## HIC1 immunoprecipitation versus IgG control in human cord-blood induced regulatory T cells at 24 h of differentiation

CD4+ T cells from human umbilical cord blood were activated with anti-CD3 and anti-CD28 and pushed toward induced regulatory T cells with TGF-β, IL-2 and all-trans retinoic acid. After 24 hours, HIC1 was immunoprecipitated with an antibody against its C-terminus, and an IgG immunoprecipitation from the same cells served as the control. HIC1 (Hypermethylated in cancer 1) is a BTB/POZ zinc-finger transcriptional repressor that has been linked to regulatory T cell development and function.

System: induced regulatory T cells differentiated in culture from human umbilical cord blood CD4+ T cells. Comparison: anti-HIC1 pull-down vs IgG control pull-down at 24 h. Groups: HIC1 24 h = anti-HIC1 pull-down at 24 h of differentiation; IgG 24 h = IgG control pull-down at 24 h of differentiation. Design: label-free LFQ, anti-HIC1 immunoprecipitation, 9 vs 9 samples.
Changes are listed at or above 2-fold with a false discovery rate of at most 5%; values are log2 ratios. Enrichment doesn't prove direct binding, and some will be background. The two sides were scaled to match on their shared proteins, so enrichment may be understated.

Of 340 proteins tested, 21 were enriched.

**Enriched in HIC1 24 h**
Gene name,Protein,Log2 fold change,Replicates agreeing
KTN1,Kinectin,+15.2,9/9
KARS1,Lysine--tRNA ligase,+11.0,9/9
AIMP2,Aminoacyl tRNA synthase complex-interacting multifunctional protein 2,+9.7,9/9
AIMP1,Aminoacyl tRNA synthase complex-interacting multifunctional protein 1,+8.9,9/9
MSN,Moesin,+8.4,9/9
EPRS1,Bifunctional glutamate/proline--tRNA ligase,+8.2,9/9
GOLGA4,Golgin subfamily A member 4,+7.7,9/9
DARS1,"Aspartate--tRNA ligase, cytoplasmic",+7.4,9/9
IARS1,"Isoleucine--tRNA ligase, cytoplasmic",+6.6,9/9
EEF1D,Elongation factor 1-delta,+6.1,9/9
MARS1,"Methionine--tRNA ligase, cytoplasmic",+6.0,9/9
EEF1E1,Eukaryotic translation elongation factor 1 epsilon-1,+5.6,9/9
ALDH18A1,Delta-1-pyrroline-5-carboxylate synthase,+3.5,9/9
RPN1,Dolichyl-diphosphooligosaccharide--protein glycosyltransferase subunit 1,+2.0,9/9

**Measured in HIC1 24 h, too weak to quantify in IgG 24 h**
Gene,Description,Replicates detected
HIC1,Hypermethylated in cancer 1 protein,9/9
CDR2,Cerebellar degeneration-related protein 2,9/9
POLR2A,DNA-directed RNA polymerase II subunit RPB1,9/9
POLR2B,DNA-directed RNA polymerase II subunit RPB2,9/9
LARS1,"Leucine--tRNA ligase, cytoplasmic",9/9
RPL30,Large ribosomal subunit protein eL30,9/9
POLR2E,"DNA-directed RNA polymerases I, II, and III subunit RPABC1",9/9

HIC1 itself was found only with its own antibody, which supports the pull-down. The enriched proteins include much of the cytoplasmic multi-aminoacyl-tRNA synthetase complex (KARS1, EPRS1, DARS1, IARS1, MARS1, LARS1 and the scaffold proteins AIMP1, AIMP2 and EEF1E1) together with EEF1D, and several RNA polymerase II subunits (POLR2A, POLR2B, POLR2E).